HexCer 46:4;O2

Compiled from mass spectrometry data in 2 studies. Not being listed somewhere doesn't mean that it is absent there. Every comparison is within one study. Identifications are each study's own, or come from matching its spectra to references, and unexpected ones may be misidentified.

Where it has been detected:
- superior frontal white matter (Homo sapiens) — 1 study
- superior parietal grey matter (Homo sapiens) — 1 study
- superior parietal white matter (Homo sapiens) — 1 study
- cerebral cortex (Mus musculus) — 1 study